== SPHK1, Sphingosine kinase 1 in Homo sapiens [Q9NYA1] ==

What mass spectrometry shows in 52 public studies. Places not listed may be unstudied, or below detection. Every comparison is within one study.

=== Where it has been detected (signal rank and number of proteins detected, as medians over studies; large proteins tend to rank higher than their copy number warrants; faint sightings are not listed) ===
kidney endothelial cells: rank 2800 of 8500 (1 study)
lung endothelial cells: rank 2900 of 8500 (1 study)
aortic endothelial cells: rank 3000 of 8600 (1 study)
liver endothelial cells: rank 3000 of 8400 (1 study)
brain endothelial cells: rank 3200 of 8500 (1 study)
IMR-90 cells: rank 3000 of 7500 (1 study)
blood: rank 2200 of 3400 (1 study)
BJ-5ta cells: rank 3000 of 6400 (1 study)
limbal epithelial stem cells: rank 2500 of 4100 (1 study)
blood outgrowth endothelial cells: rank 3600 of 8300 (1 study)
RKO cells: rank 3000 of 5100 (2 studies, 1300 to 4700)
monocyte-derived macrophages: rank 3300 of 5800 (1 study)
brain microvascular endothelial cells: rank 3300 of 5300 (1 study)
cardiac endothelial cells: rank 4200 of 8400 (1 study)
HepG2 cells: rank 4200 of 8200 (7 studies, 3100 to 5700)
umbilical vein endothelial cells: rank 3600 of 5900 (3 studies, 3300 to 3700)
THP-1 macrophages: rank 3500 of 5600 (1 study)
HUVEC: rank 4400 of 8500 (1 study)
U-87 MG cells: rank 4400 of 7900 (2 studies, 3900 to 4800)
PC-3 cells: rank 4600 of 7900 (2 studies, 4300 to 4800)
MCF7 cells: rank 4500 of 7600 (2 studies, 4000 to 4900)
microglia: rank 4500 of 7200 (1 study)
fibroblasts: rank 4700 of 7600 (1 study)
VL-17A cells: rank 4200 of 6100 (1 study)
NCI-H1975 cells: rank 4800 of 7900 (1 study)
BLM cells: rank 4700 of 7700 (1 study)
liver sinusoidal endothelial cells: rank 4500 of 6800 (1 study)
HT-1080 cells: rank 5200 of 8900 (1 study)
endothelial colony forming cells: rank 5200 of 8300 (1 study)
K562 cells: rank 5100 of 8100 (2 studies, 4300 to 5900)
U2OS cells: rank 5400 of 8700 (1 study)
LPS141 cells: rank 5300 of 8200 (1 study)
SK-MEL-2 cells: rank 5500 of 8000 (1 study)
head and neck squamous cell carcinoma tumor: rank 6200 of 9200 (1 study)
1321N1 cells: rank 7300 of 11000 (1 study)

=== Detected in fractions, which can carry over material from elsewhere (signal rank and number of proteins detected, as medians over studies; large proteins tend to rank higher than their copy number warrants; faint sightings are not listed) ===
IMR-90 cells, insoluble fraction: rank 1500 of 7300 (1 study)
foreskin fibroblasts, cytoplasm: rank 1700 of 5900 (1 study)

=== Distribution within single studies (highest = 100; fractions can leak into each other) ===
HCC2157 cells 100, HCC1599 cells 62, MDA-MB-453 cells 45, MDA-MB-231 cells 43, down to BT-549 cells 30
HepG2 cells 100, Hep3B cells 59, Huh7 cells 34, PH5CH hepatocytes 31, down to HuH-1 cells 7
HepG2 cells 100, Hep3B cells 59, PH5CH-LTm cells 35, Huh7 cells 34, down to HuH-1 cells 7

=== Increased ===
differentiated polarized monolayers of human ARPE-19 cells; LPS (24 h) vs untreated: 1.4× (n=3)
human ASC/TERT1 adipose-derived mesenchymal stem cells carrying an empty vector; osteogenic induction for 14 days vs growth medium (day 0), mock control cells: 4.2× (n=3)
embryoid bodies differentiated from human H9 embryonic stem cells vs human H9 embryonic stem cells; embryoid body differentiation vs undifferentiated stem cells: 2.7× (n=3)
embryoid bodies differentiated from human HS980 embryonic stem cells vs human HS980 embryonic stem cells; embryoid body differentiation vs undifferentiated stem cells: 2.4× (n=3)
human HT-1080 fibrosarcoma cells; elesclomol with CuCl2 vs vehicle (DMSO): 1.4× (n=3)
primary human kidney proximal tubular epithelial cells (hTECs) expanded in culture; TGF-β for 48 h (samples labelled tgfb_1ug) vs untreated: 1.4× (n=3)
primary human kidney proximal tubular epithelial cells (hTECs) expanded in culture; TGF-β for 48 h (samples labelled tgfb_2ug) vs untreated: 1.4× (n=3)
human LX-2 hepatic stellate cell line lysates; TGF-β1 vs untreated: 2.2× (n=6)
human PC3 prostate cancer cells vs human RWPE-1 benign prostate epithelial cells; PC3 prostate cancer cells vs benign RWPE-1 cells, both in MEM: 2.1× (n=3)
in vitro differentiated human SGBS adipocytes; 10 µM TBBPA vs DMSO (8 days): 2.2× (n=4)
in vitro differentiated human SGBS adipocytes; 10 µM TCBPA vs DMSO (8 days): 1.8× (n=4)
PMA-differentiated human THP-1 macrophages vs human THP-1 cells; PMA-differentiated M0 macrophages vs undifferentiated THP-1 monocytes: quantified only in M0 (n=3)
human TIG-3 diploid fibroblasts; c-Myc expression vs hTERT/SV40-immortalized cells: quantified only in TSM Myc (n=4)
human TIG-3 diploid fibroblasts; H-RAS G12V expression vs hTERT/SV40-immortalized cells: quantified only in TSR RAS (n=4)
human TOV-112D ovarian cancer cells treated with transfection reagent; tRNALeu(TAA) transfection vs no tRNA, both with 100 nM camptothecin: 1.6× (n=3)
human U1 promonocytic cells latently infected with HIV-1; DON plus prostratin vs untreated: 1.5× (n=3)
primary human umbilical vein endothelial cells (HUVEC); 1 mM glyoxal (48 h) vs untreated: 2.5× (n=4)
human VL-17A cells (HepG2 derivative overexpressing alcohol dehydrogenase and CYP2E1); 100 mM ethanol for 48 h vs untreated: 2.3× (n=5)

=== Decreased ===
human 22Rv1 prostate cancer cells vs human RWPE-1 benign prostate epithelial cells; 22Rv1 prostate cancer cells vs benign RWPE-1 cells, both in MEM: quantified only in RWPE-1 MEM (n=3)
migrasomes purified from human 786-O renal carcinoma cells; ITM2B knockdown vs control: 1.8× (n=3)
human A431 epidermoid carcinoma cells; gefitinib (48 h) vs untreated, both with control siRNA: 1.3× (n=3)
human A431 epidermoid carcinoma cells; gefitinib (48 h) vs untreated, both with BCL6 siRNA: 1.9× (n=3)
cultured human cells (FamC set); Torin vs DMSO: 1.4× (n=4)
NP-40-insoluble fraction of human IMR90 lung fibroblasts; replicative senescent vs proliferative: 1.8× (n=4)
NP-40-insoluble fraction of human IMR90 lung fibroblasts; replicative senescent vs proliferative, both ATP-supplemented: 1.6× (n=4)
NP-40-soluble fraction of human IMR90 lung fibroblasts; replicative senescent vs proliferative: 1.7× (n=4)
NP-40-soluble fraction of human IMR90 lung fibroblasts; replicative senescent vs proliferative, both ATP-supplemented: 1.5× (n=4)
total lysate of human IMR90 lung fibroblasts; replicative senescent vs proliferative: 1.7× (n=4)
proliferative early-passage human IMR90 lung fibroblasts; Inflachromene (5 days) vs untreated: 1.5× (n=3)
proliferative early-passage human IMR90 lung fibroblasts; DMAG-17 (3 days) vs untreated: 2.9× (n=3)
proliferative early-passage human IMR90 lung fibroblasts; serum starvation (0.01% FBS, 1 day) vs complete medium: 5.2× (n=3)
human IMR90 lung fibroblasts; replicative senescent vs proliferative cells: 1.5× (n=4)
human LNCaP prostate cancer cells vs human RWPE-1 benign prostate epithelial cells; LNCaP prostate cancer cells vs benign RWPE-1 cells, both in MEM: quantified only in RWPE-1 MEM (n=3)
human MCF7 breast cancer cells; long-term estrogen-deprived (LTED) vs parental, both serum-starved and unstimulated: quantified only in parental 0 min (n=3)
human MCF7 breast cancer cells; tamoxifen-resistant (TAMR) vs parental, both serum-starved and unstimulated: 4.5× (n=3)
human MCF7 breast cancer cells; long-term estrogen-deprived (LTED) cells in their own estrogen-free medium vs parental cells in normal medium: quantified only in parental (n=3)
human MCF7 breast cancer cells; tamoxifen-resistant (TAMR) cells with 4-hydroxytamoxifen vs parental cells in normal medium: 2.3× (n=3)
human MCF7 breast cancer cells; long-term estrogen deprivation vs parental regular medium: 19× (n=3)
human PC3 cells; compound T (48 h) vs DMSO: 1.9× (n=3)
human RWPE-1 benign prostate epithelial cells; KSFM vs MEM culture medium in RWPE-1 cells: 1.9× (n=3)
PMA-differentiated human THP-1 macrophages; MVA infection (12 h) vs mock-infected (12 h): 1.5× (n=2)
PMA-differentiated human THP-1 macrophages; MVA infection with cytosine arabinoside (12 h) vs mock-infected (12 h): 1.6× (n=2)
human umbilical vein endothelial cells (HUVEC) cultured under flow or static conditions; laminar shear stress vs static: 1.6× (n=4)

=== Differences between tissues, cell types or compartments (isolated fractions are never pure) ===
Homo sapiens; HepG2 cells vs PH5CH hepatocytes: 3.2× higher (n=3)